## Protein composition of liver from young control mice (C57BL/6N littermates) (rows 1–325 of 6516)

Whole livers were taken from control littermates of mice that overexpress mitochondrial transcription factor A (TFAM). The tissue was ground, digested and measured by isobaric-tag mass spectrometry. The animals are young, because their overexpressing littermates die soon after birth.

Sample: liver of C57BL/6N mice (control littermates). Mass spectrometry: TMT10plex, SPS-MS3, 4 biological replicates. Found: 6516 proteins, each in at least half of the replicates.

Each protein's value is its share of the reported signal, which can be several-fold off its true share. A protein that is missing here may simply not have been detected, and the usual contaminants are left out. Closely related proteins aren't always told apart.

| rank | symbol | name | share (%) |
| --- | --- | --- | --- |
| 1 | Cps1 | Carbamoyl-phosphate synthase [ammonia], mitochondrial | 1.3 |
| 2 | Hba | Hemoglobin subunit alpha | 1.2 |
| 3 | Hbb-bs | Beta-globin | 1 |
| 4 | P4hb | Protein disulfide-isomerase | 0.82 |
| 5 | Hspa8 | Heat shock cognate 71 kDa protein | 0.77 |
| 6 | Glud1 | Glutamate dehydrogenase 1, mitochondrial | 0.68 |
| 7 | Bhmt | Betaine--homocysteine S-methyltransferase 1 | 0.65 |
| 8 | Myh9 | Myosin-9 | 0.61 |
| 9 | Eef1a1 | Elongation factor 1-alpha 1 | 0.6 |
| 10 | Fabp1 | Fatty acid-binding protein, liver | 0.59 |
| 11 | Hadha | Trifunctional enzyme subunit alpha, mitochondrial | 0.56 |
| 12 | Scp2 | Sterol carrier protein 2 | 0.51 |
| 13 | Rpl23a | Large ribosomal subunit protein uL23 | 0.5 |
| 14 | Hsp90ab1 | Heat shock protein HSP 90-beta | 0.47 |
| 15 | Alb | Albumin | 0.41 |
| 16 | Acaa2 | 3-ketoacyl-CoA thiolase, mitochondrial | 0.41 |
| 17 | H2bc7/Hist1h2bp/H2bc1 | Histone H2B type 1-F/J/L | 0.4 |
| 18 | Dbi | Acyl-CoA-binding protein | 0.4 |
| 19 | Acat1 | Acetyl-CoA acetyltransferase, mitochondrial | 0.39 |
| 20 | Hmgb1 | High mobility group protein B1 | 0.39 |
| 21 | Hspa5 | Endoplasmic reticulum chaperone BiP | 0.38 |
| 22 | Apoa1 | Apolipoprotein A-I | 0.36 |
| 23 | Krt18 | Keratin, type I cytoskeletal 18 | 0.36 |
| 24 | Rrbp1 | Ribosome-binding protein 1 | 0.35 |
| 25 | Sptan1 | Spectrin alpha chain, non-erythrocytic 1 | 0.34 |
| 26 | Hspa9 | Stress-70 protein, mitochondrial | 0.34 |
| 27 | Gm20425 |  | 0.34 |
| 28 | Hsp90b1 | Endoplasmin | 0.32 |
| 29 | Krt8 | Keratin, type II cytoskeletal 8 | 0.32 |
| 30 | Otc | Ornithine transcarbamylase, mitochondrial | 0.31 |
| 31 | Hspd1 | 60 kDa heat shock protein, mitochondrial | 0.3 |
| 32 | Cat | Catalase | 0.29 |
| 33 | Got2 | Aspartate aminotransferase, mitochondrial | 0.29 |
| 34 | Fbp1 | Fructose-1,6-bisphosphatase 1 | 0.28 |
| 35 | Rps3a | Small ribosomal subunit protein eS1 | 0.28 |
| 36 | Aldob | Fructose-bisphosphate aldolase B | 0.28 |
| 37 | Fabp5 | Fatty acid-binding protein 5 | 0.28 |
| 38 | Ahnak | AHNAK nucleoprotein | 0.27 |
| 39 | Atp5pd | ATP synthase peripheral stalk subunit d, mitochondrial | 0.27 |
| 40 | Atp5f1a | ATP synthase F(1) complex subunit alpha, mitochondrial | 0.26 |
| 41 | Rps6 | Small ribosomal subunit protein eS6 | 0.26 |
| 42 | Pdia3 | Protein disulfide-isomerase A3 | 0.25 |
| 43 | Hdlbp | Vigilin | 0.25 |
| 44 | Pdia4 | Protein disulfide-isomerase A4 | 0.24 |
| 45 | Eef2 | Elongation factor 2 | 0.24 |
| 46 | Pgk1 | Phosphoglycerate kinase 1 | 0.23 |
| 47 | Immt | MICOS complex subunit Mic60 | 0.22 |
| 48 | Acadvl | Very long-chain specific acyl-CoA dehydrogenase, mitochondrial | 0.22 |
| 49 | Hmgcs2 | Hydroxymethylglutaryl-CoA synthase, mitochondrial | 0.21 |
| 50 | Plec | Plectin | 0.21 |
| 51 | Flnb | Filamin-B | 0.2 |
| 52 | Aldh1l1 | Cytosolic 10-formyltetrahydrofolate dehydrogenase | 0.2 |
| 53 | Tln1 | Talin-1 | 0.2 |
| 54 | Atp5f1b | ATP synthase F(1) complex catalytic subunit beta, mitochondrial | 0.2 |
| 55 | Rpl11 | Large ribosomal subunit protein uL5 | 0.2 |
| 56 | Hadhb | Trifunctional enzyme subunit beta, mitochondrial | 0.2 |
| 57 | Eno1 | Alpha-enolase | 0.2 |
| 58 | Ass1 | Argininosuccinate synthase | 0.2 |
| 59 | Stip1 | Stress-induced-phosphoprotein 1 | 0.19 |
| 60 | H4c1 | Histone H4 | 0.19 |
| 61 | Actn4 | Actinin alpha 4 | 0.19 |
| 62 | Dbt | Lipoamide acyltransferase component of branched-chain alpha-keto acid dehydrogenase complex, mitochondrial | 0.19 |
| 63 | Hspe1 | 10 kDa heat shock protein, mitochondrial | 0.19 |
| 64 | Adh1 | Alcohol dehydrogenase 1 | 0.19 |
| 65 | Rpl7 | Large ribosomal subunit protein uL30 | 0.18 |
| 66 | Prdx6 | Peroxiredoxin-6 | 0.18 |
| 67 | Mthfd1 | C-1-tetrahydrofolate synthase, cytoplasmic | 0.18 |
| 68 | Ahcy | Adenosylhomocysteinase | 0.18 |
| 69 | Sptbn1 | Spectrin beta chain, non-erythrocytic 1 | 0.18 |
| 70 | Flna | Filamin-A | 0.18 |
| 71 | Acadm | Medium-chain specific acyl-CoA dehydrogenase, mitochondrial | 0.18 |
| 72 | Pc | Pyruvate carboxylase, mitochondrial | 0.17 |
| 73 | Pygl | Glycogen phosphorylase, liver form | 0.17 |
| 74 | Suclg1 | Succinate--CoA ligase [ADP/GDP-forming] subunit alpha, mitochondrial | 0.17 |
| 75 | Rpl6 | Large ribosomal subunit protein eL6 | 0.17 |
| 76 | Rpl17 | Large ribosomal subunit protein uL22 | 0.17 |
| 77 | Gapdh | Glyceraldehyde-3-phosphate dehydrogenase | 0.17 |
| 78 | Gsta3 | Glutathione S-transferase A3 | 0.16 |
| 79 | Park7 | Parkinson disease protein 7 homolog | 0.16 |
| 80 | Vcp | Transitional endoplasmic reticulum ATPase | 0.16 |
| 81 | Suclg2 | Succinate--CoA ligase [GDP-forming] subunit beta, mitochondrial | 0.16 |
| 82 | Hnrnpa2b1 | Heterogeneous nuclear ribonucleoproteins A2/B1 | 0.16 |
| 83 | Serpinh1 | Serpin H1 | 0.15 |
| 84 | Ywhae | 14-3-3 protein epsilon | 0.15 |
| 85 | H3c2 | Histone H3.2 | 0.15 |
| 86 | Rpl5 | Large ribosomal subunit protein uL18 | 0.15 |
| 87 | Etfa | Electron transfer flavoprotein subunit alpha, mitochondrial | 0.15 |
| 88 | Acadl | Long-chain specific acyl-CoA dehydrogenase, mitochondrial | 0.15 |
| 89 | Msn | Moesin | 0.15 |
| 90 | Tkt | Transketolase | 0.14 |
| 91 | Prdx1 | Peroxiredoxin-1 | 0.14 |
| 92 | Snd1 | Staphylococcal nuclease domain-containing protein 1 | 0.14 |
| 93 | Sod1 | Superoxide dismutase [Cu-Zn] | 0.14 |
| 94 | Rpl3 | Large ribosomal subunit protein uL3 | 0.14 |
| 95 | Aldh2 | Aldehyde dehydrogenase, mitochondrial | 0.14 |
| 96 | Idh2 | Isocitrate dehydrogenase [NADP], mitochondrial | 0.14 |
| 97 | Rplp2 | Large ribosomal subunit protein P2 | 0.14 |
| 98 | Lmnb1 | Lamin-B1 | 0.14 |
| 99 | Arg1 | Arginase-1 | 0.13 |
| 100 | Idh1 | Isocitrate dehydrogenase [NADP] cytoplasmic | 0.13 |
| 101 | Iqgap2 | Ras GTPase-activating-like protein IQGAP2 | 0.13 |
| 102 | Akr1c6 | Estradiol 17 beta-dehydrogenase 5 | 0.13 |
| 103 | Rps8 | Small ribosomal subunit protein eS8 | 0.12 |
| 104 | Echs1 | Enoyl-CoA hydratase, mitochondrial | 0.12 |
| 105 | Selenbp2 | Methanethiol oxidase | 0.12 |
| 106 | Etfdh | Electron transfer flavoprotein-ubiquinone oxidoreductase, mitochondrial | 0.12 |
| 107 | Aco1 | Cytoplasmic aconitate hydratase | 0.12 |
| 108 | Ivd | Isovaleryl-CoA dehydrogenase, mitochondrial | 0.12 |
| 109 | Serbp1 | SERPINE1 mRNA-binding protein 1 | 0.12 |
| 110 | Hsd17b4 | Peroxisomal multifunctional enzyme type 2 | 0.12 |
| 111 | Ehhadh | Peroxisomal bifunctional enzyme | 0.12 |
| 112 | C3 | Complement C3 | 0.12 |
| 113 | Pabpc1 | Polyadenylate-binding protein 1 | 0.12 |
| 114 | Dsp | Desmoplakin | 0.12 |
| 115 | Apoa4 | Apolipoprotein A-IV | 0.12 |
| 116 | Sptbn2 | Spectrin beta chain | 0.12 |
| 117 | Sord | Sorbitol dehydrogenase | 0.12 |
| 118 | Aldh4a1 | Delta-1-pyrroline-5-carboxylate dehydrogenase, mitochondrial | 0.12 |
| 119 | Rpl4 | Large ribosomal subunit protein uL4 | 0.12 |
| 120 | Nnt | NAD(P) transhydrogenase, mitochondrial | 0.12 |
| 121 | Sfpq | Splicing factor, proline- and glutamine-rich | 0.12 |
| 122 | Ncl | Nucleolin | 0.12 |
| 123 | Macf1 | Microtubule-actin cross-linking factor 1, isoforms 1/2/3/4 | 0.12 |
| 124 | Ak2 | Adenylate kinase 2, mitochondrial | 0.12 |
| 125 | Rps7 | Small ribosomal subunit protein eS7 | 0.12 |
| 126 | Uox | Uricase | 0.12 |
| 127 | Aldh1b1 | Aldehyde dehydrogenase X, mitochondrial | 0.12 |
| 128 | Cct2 | T-complex protein 1 subunit beta | 0.11 |
| 129 | Fah | Fumarylacetoacetase | 0.11 |
| 130 | Ppia | Peptidyl-prolyl cis-trans isomerase A | 0.11 |
| 131 | Cox6b1 | Cytochrome c oxidase subunit 6B1 | 0.11 |
| 132 | Glul | Glutamine synthetase | 0.11 |
| 133 | Vim | Vimentin | 0.11 |
| 134 | Cox5b | Cytochrome c oxidase subunit 5B, mitochondrial | 0.11 |
| 135 | Cmpk1 | UMP-CMP kinase | 0.11 |
| 136 | Eea1 | Early endosome antigen 1 | 0.11 |
| 137 | Actb | Actin, cytoplasmic 1 | 0.11 |
| 138 | Hpd | 4-hydroxyphenylpyruvate dioxygenase | 0.11 |
| 139 | Rpl32 | Large ribosomal subunit protein eL32 | 0.11 |
| 140 | Pgm1 | Phosphoglucomutase-1 | 0.11 |
| 141 | Acsm1 | Acyl-coenzyme A synthetase ACSM1, mitochondrial | 0.11 |
| 142 | Atp5pf | ATP synthase peripheral stalk subunit F6, mitochondrial | 0.11 |
| 143 | Cfl1 | Cofilin-1 | 0.11 |
| 144 | Vcl | Vinculin | 0.11 |
| 145 | Hsp90aa1 | Heat shock protein HSP 90-alpha | 0.11 |
| 146 | Dync1h1 | Cytoplasmic dynein 1 heavy chain 1 | 0.11 |
| 147 | Aldh6a1 | Methylmalonate-semialdehyde/malonate-semialdehyde dehydrogenase [acylating], mitochondrial | 0.11 |
| 148 | Ppib | Peptidyl-prolyl cis-trans isomerase B | 0.11 |
| 149 | Tpr | Nucleoprotein TPR | 0.11 |
| 150 | Bdh1 | D-beta-hydroxybutyrate dehydrogenase, mitochondrial | 0.11 |
| 151 | Calr | Calreticulin | 0.1 |
| 152 | Tst | Thiosulfate sulfurtransferase | 0.1 |
| 153 | Syncrip | Heterogeneous nuclear ribonucleoprotein Q | 0.1 |
| 154 | Lap3 | Cytosol aminopeptidase | 0.1 |
| 155 | Acsl1 | Long-chain-fatty-acid--CoA ligase 1 | 0.1 |
| 156 | Rpl10a | Ribosomal protein | 0.1 |
| 157 | Gpd1 | Glycerol-3-phosphate dehydrogenase [NAD(+)], cytoplasmic | 0.1 |
| 158 | Hnrnpm | Heterogeneous nuclear ribonucleoprotein M | 0.1 |
| 159 | Mdh2 | Malate dehydrogenase, mitochondrial | 0.1 |
| 160 | Ddx5 | Probable ATP-dependent RNA helicase DDX5 | 0.1 |
| 161 | Hao1 | 2-Hydroxyacid oxidase 1 | 0.1 |
| 162 | Vwa8 | von Willebrand factor A domain-containing protein 8 | 0.1 |
| 163 | Anxa6 | Annexin | 0.1 |
| 164 | H1-3 | Histone H1.3 | 0.1 |
| 165 | Hspa4 | Heat shock 70 kDa protein 4 | 0.099 |
| 166 | Uqcrc2 | Cytochrome b-c1 complex subunit 2, mitochondrial | 0.098 |
| 167 | Mat1a | S-adenosylmethionine synthase isoform type-1 | 0.098 |
| 168 | Lrpprc | Leucine-rich PPR motif-containing protein, mitochondrial | 0.098 |
| 169 | Slc25a4 | ADP/ATP translocase 1 | 0.097 |
| 170 | Cbs | Cystathionine beta-synthase | 0.097 |
| 171 | Rdx | Radixin | 0.096 |
| 172 | Sdha | Succinate dehydrogenase [ubiquinone] flavoprotein subunit, mitochondrial | 0.095 |
| 173 | Ces1d | Carboxylesterase 1D | 0.095 |
| 174 | Apob | Apolipoprotein B-100 | 0.095 |
| 175 | Sult1d1 | Sulfotransferase 1 family member D1 | 0.095 |
| 176 | Dmgdh | Dimethylglycine dehydrogenase, mitochondrial | 0.094 |
| 177 | Pcca | Propionyl-CoA carboxylase alpha chain, mitochondrial | 0.094 |
| 178 | Pdzk1 | Na(+)/H(+) exchange regulatory cofactor NHE-RF3 | 0.093 |
| 179 | Eif4g1 | Eukaryotic translation initiation factor 4 gamma 1 | 0.093 |
| 180 | Eif3a | Eukaryotic translation initiation factor 3 subunit A | 0.093 |
| 181 | Tkfc | Triokinase/FMN cyclase | 0.092 |
| 182 | Etfb | Electron transfer flavoprotein subunit beta | 0.091 |
| 183 | Uqcrc1 | Cytochrome b-c1 complex subunit 1, mitochondrial | 0.09 |
| 184 | Asl | Argininosuccinate lyase | 0.09 |
| 185 | Hadh | Hydroxyacyl-coenzyme A dehydrogenase, mitochondrial | 0.09 |
| 186 | Nme2 | Nucleoside diphosphate kinase B | 0.09 |
| 187 | Rps13 | Small ribosomal subunit protein uS15 | 0.09 |
| 188 | Serpina1d | Alpha-1-antitrypsin 1-4 | 0.09 |
| 189 | Hyou1 | Hypoxia up-regulated protein 1 | 0.089 |
| 190 | Nherf1 | Na(+)/H(+) exchange regulatory cofactor NHE-RF1 | 0.089 |
| 191 | Hnrnpd | Heterogeneous nuclear ribonucleoprotein D | 0.088 |
| 192 | Mttp | Microsomal triglyceride transfer protein large subunit | 0.088 |
| 193 | Dld | Dihydrolipoyl dehydrogenase, mitochondrial | 0.088 |
| 194 | Rpl7a | Large ribosomal subunit protein eL8 | 0.088 |
| 195 | Sf3b2 | Splicing factor 3B subunit 2 | 0.088 |
| 196 | Phb2 | Prohibitin-2 | 0.087 |
| 197 | Smc1a | Structural maintenance of chromosomes protein 1A | 0.087 |
| 198 | Lrp1 | Prolow-density lipoprotein receptor-related protein 1 | 0.087 |
| 199 | Bckdha | 2-oxoisovalerate dehydrogenase subunit alpha, mitochondrial | 0.087 |
| 200 | Calm3/Calm2/Calm1 | Calmodulin-3 | 0.086 |
| 201 | Fga | Fibrinogen alpha chain | 0.086 |
| 202 | Gm4952 | Glycine N-acyltransferase-like protein | 0.086 |
| 203 | Acox1 | Peroxisomal acyl-coenzyme A oxidase 1 | 0.086 |
| 204 | Pzp | Pregnancy zone protein | 0.085 |
| 205 | Rpl21 | Large ribosomal subunit protein eL21 | 0.085 |
| 206 | Sdhb | Succinate dehydrogenase [ubiquinone] iron-sulfur subunit, mitochondrial | 0.084 |
| 207 | Rpl27 | Large ribosomal subunit protein eL27 | 0.084 |
| 208 | Aifm1 | Apoptosis-inducing factor 1, mitochondrial | 0.083 |
| 209 | Lmna | Prelamin-A/C | 0.083 |
| 210 | Manf | Mesencephalic astrocyte-derived neurotrophic factor | 0.083 |
| 211 | Cpt2 | Carnitine O-palmitoyltransferase 2, mitochondrial | 0.083 |
| 212 | Psme1 | Proteasome activator complex subunit 1 | 0.082 |
| 213 | Taldo1 | Transaldolase | 0.082 |
| 214 | Chdh | Choline dehydrogenase, mitochondrial | 0.082 |
| 215 | H1-0 | Histone H1.0 | 0.081 |
| 216 | Tufm | Elongation factor Tu, mitochondrial | 0.081 |
| 217 | Pck1 | Phosphoenolpyruvate carboxykinase, cytosolic [GTP] | 0.081 |
| 218 | Decr1 | 2,4-dienoyl-CoA reductase [(3E)-enoyl-CoA-producing], mitochondrial | 0.081 |
| 219 | Apoe | Apolipoprotein E | 0.081 |
| 220 | Aco2 | Aconitate hydratase, mitochondrial | 0.081 |
| 221 | Eprs1 | Bifunctional glutamate/proline--tRNA ligase | 0.081 |
| 222 | Slc25a13 | Electrogenic aspartate/glutamate antiporter SLC25A13, mitochondrial | 0.081 |
| 223 | Ca3 | Carbonic anhydrase 3 | 0.08 |
| 224 | Cap1 | Adenylyl cyclase-associated protein 1 | 0.08 |
| 225 | Hnrnpu | Heterogeneous nuclear ribonucleoprotein U | 0.08 |
| 226 | Atp5po | ATP synthase peripheral stalk subunit OSCP, mitochondrial | 0.08 |
| 227 | Rps3 | Small ribosomal subunit protein uS3 | 0.079 |
| 228 | Hsdl2 | Hydroxysteroid dehydrogenase-like protein 2 | 0.079 |
| 229 | Hp | Haptoglobin | 0.079 |
| 230 | Ctnna1 | Catenin alpha-1 | 0.079 |
| 231 | Sardh | Sarcosine dehydrogenase, mitochondrial | 0.078 |
| 232 | Pah | Phenylalanine-4-hydroxylase | 0.077 |
| 233 | Rgn | Regucalcin | 0.077 |
| 234 | Cycs | Cytochrome c, somatic | 0.077 |
| 235 | Fkbp4 | Peptidyl-prolyl cis-trans isomerase FKBP4 | 0.077 |
| 236 | Sucla2 | Succinate--CoA ligase [ADP-forming] subunit beta, mitochondrial | 0.077 |
| 237 | Ldha | L-lactate dehydrogenase A chain | 0.077 |
| 238 | Phb1 | Prohibitin 1 | 0.077 |
| 239 | Dpys | Dihydropyrimidinase | 0.076 |
| 240 | Uqcrb | Cytochrome b-c1 complex subunit 7 | 0.076 |
| 241 | Rpl35 | Large ribosomal subunit protein uL29 | 0.076 |
| 242 | Pbld1 | Phenazine biosynthesis-like domain-containing protein 1 | 0.075 |
| 243 | Uba1 | Ubiquitin-like modifier-activating enzyme 1 | 0.075 |
| 244 | Aass | Alpha-aminoadipic semialdehyde synthase, mitochondrial | 0.075 |
| 245 | Anp32a | Acidic leucine-rich nuclear phosphoprotein 32 family member A | 0.074 |
| 246 | Sec24a | Protein transport protein Sec24A | 0.073 |
| 247 | Ranbp2 | E3 SUMO-protein ligase RanBP2 | 0.073 |
| 248 | Sult2a2 | Sulfotransferase 2A2 | 0.073 |
| 249 | Cryz | Quinone oxidoreductase | 0.073 |
| 250 | Col14a1 | Collagen alpha-1(XIV) chain | 0.073 |
| 251 | Ttc36 | Tetratricopeptide repeat protein 36 | 0.073 |
| 252 | Nucb1 | Nucleobindin-1 | 0.072 |
| 253 | Rps17 | Small ribosomal subunit protein eS17 | 0.072 |
| 254 | Nono | Non-POU domain-containing octamer-binding protein | 0.072 |
| 255 | Numa1 | Nuclear mitotic apparatus protein 1 | 0.072 |
| 256 | Rps19 | Small ribosomal subunit protein eS19 | 0.071 |
| 257 | St13 | Hsc70-interacting protein | 0.071 |
| 258 | Fh | Fumarate hydratase, mitochondrial | 0.071 |
| 259 | Ssb | Lupus La protein homolog | 0.071 |
| 260 | Haao | 3-hydroxyanthranilate 3,4-dioxygenase | 0.07 |
| 261 | Rpl38 | Large ribosomal subunit protein eL38 | 0.07 |
| 262 | Aldh8a1 | 2-aminomuconic semialdehyde dehydrogenase | 0.07 |
| 263 | Cox6c | Cytochrome c oxidase subunit 6C | 0.07 |
| 264 | Kif13b | Kinesin-like protein | 0.07 |
| 265 | Acaa1a | 3-ketoacyl-CoA thiolase A, peroxisomal | 0.069 |
| 266 | Psmd2 | 26S proteasome non-ATPase regulatory subunit 2 | 0.069 |
| 267 | Hnrnpk | Heterogeneous nuclear ribonucleoprotein K | 0.069 |
| 268 | Pdcd6ip | Programmed cell death 6-interacting protein | 0.069 |
| 269 | Hnrnpc | Heterogeneous nuclear ribonucleoproteins C1/C2 | 0.069 |
| 270 | Fn1 | Fibronectin | 0.068 |
| 271 | Adk | Adenosine kinase | 0.068 |
| 272 | Hnrnpa3 | Heterogeneous nuclear ribonucleoprotein A3 | 0.067 |
| 273 | Yars | Tyrosine--tRNA ligase | 0.067 |
| 274 | Myh10 | Myosin-10 | 0.067 |
| 275 | Hnrnpab | Heterogeneous nuclear ribonucleoprotein A/B | 0.066 |
| 276 | Tpi1 | Triosephosphate isomerase | 0.066 |
| 277 | Ugp2 | UTP--glucose-1-phosphate uridylyltransferase | 0.066 |
| 278 | Aldh7a1 | Alpha-aminoadipic semialdehyde dehydrogenase | 0.066 |
| 279 | Rps25 | Small ribosomal subunit protein eS25 | 0.066 |
| 280 | Mdh1 | Malate dehydrogenase, cytoplasmic | 0.066 |
| 281 | Prkcsh | Glucosidase 2 subunit beta | 0.066 |
| 282 | Ddx3x/D1Pas1 | ATP-dependent RNA helicase DDX3X | 0.066 |
| 283 | Amacr | Alpha-methylacyl-CoA racemase | 0.065 |
| 284 | Nit2 | Omega-amidase NIT2 | 0.065 |
| 285 | Tomm70 | Mitochondrial import receptor subunit TOM70 | 0.065 |
| 286 | Rtcb | RNA-splicing ligase RtcB homolog | 0.065 |
| 287 | Fabp4 | Fatty acid-binding protein, adipocyte | 0.064 |
| 288 | Rpl19 | Large ribosomal subunit protein eL19 | 0.064 |
| 289 | Ppa1 | Inorganic pyrophosphatase | 0.064 |
| 290 | Rps4x | Small ribosomal subunit protein eS4 | 0.064 |
| 291 | Slc27a2 | Long-chain fatty acid transport protein 2 | 0.064 |
| 292 | Igf2bp3 | Insulin-like growth factor 2 mRNA-binding protein 3 | 0.064 |
| 293 | Rps11 | Small ribosomal subunit protein uS17 | 0.064 |
| 294 | Cyp2c68 | Cytochrome P450, family 2, subfamily c, polypeptide 68 | 0.063 |
| 295 | Rps16 | Small ribosomal subunit protein uS9 | 0.063 |
| 296 | Cltc | Clathrin heavy chain 1 | 0.062 |
| 297 | Shmt2 | Serine hydroxymethyltransferase, mitochondrial | 0.062 |
| 298 | Cct5 | T-complex protein 1 subunit epsilon | 0.062 |
| 299 | Rpn1 | Dolichyl-diphosphooligosaccharide--protein glycosyltransferase subunit 1 | 0.062 |
| 300 | Tagln2 | Transgelin-2 | 0.061 |
| 301 | Hnrnpa0 | Heterogeneous nuclear ribonucleoprotein A0 | 0.061 |
| 302 | Hnrnpl | Heterogeneous nuclear ribonucleoprotein L | 0.061 |
| 303 | Cbx3 | Chromobox protein homolog 3 | 0.06 |
| 304 | Rpl10/Rpl10l | Large ribosomal subunit protein uL16 | 0.06 |
| 305 | Tuba1a | Tubulin alpha-1A chain | 0.06 |
| 306 | Maob | Amine oxidase [flavin-containing] B | 0.06 |
| 307 | Lrpap1 | Alpha-2-macroglobulin receptor-associated protein | 0.06 |
| 308 | Rps2 | Small ribosomal subunit protein uS5 | 0.06 |
| 309 | Ywhaz | 14-3-3 protein zeta/delta | 0.06 |
| 310 | Gsto1 | Glutathione S-transferase omega-1 | 0.059 |
| 311 | Tjp1 | Zona occludens protein 1 | 0.059 |
| 312 | Col6a3 | Collagen alpha-3(VI) chain | 0.059 |
| 313 | Golgb1 | Golgin B1 | 0.059 |
| 314 | Tubb4b | Tubulin beta-4B chain | 0.059 |
| 315 | Lonp1 | Lon protease homolog, mitochondrial | 0.059 |
| 316 | Erlin2 | Erlin-2 | 0.059 |
| 317 | Eif5a/Eif5a2 | Eukaryotic translation initiation factor 5A-1 | 0.058 |
| 318 | Sec14l2 | SEC14-like protein 2 | 0.058 |
| 319 | Hint1 | Adenosine 5'-monophosphoramidase HINT1 | 0.058 |
| 320 | FAM120A | Constitutive coactivator of PPAR-gamma-like protein 1 | 0.058 |
| 321 | Atp5f1c | ATP synthase F(1) complex subunit gamma, mitochondrial | 0.058 |
| 322 | Lasp1 | LIM and SH3 domain protein 1 | 0.058 |
| 323 | Caprin1 | Caprin-1 | 0.057 |
| 324 | Ndufa5 | NADH dehydrogenase [ubiquinone] 1 alpha subcomplex subunit 5 | 0.057 |
| 325 | Actn1 | Alpha-actinin-1 | 0.057 |

Carbamoyl-phosphate synthase 1 and ornithine transcarbamylase mark the urea cycle, and betaine-homocysteine methyltransferase, liver fatty acid-binding protein and keratins 8 and 18 mark hepatocytes. HMG-CoA synthase 2, the ketogenic enzyme, is also well represented. Hemoglobin reflects blood, while apolipoprotein A-I is a plasma protein that hepatocytes themselves make and secrete.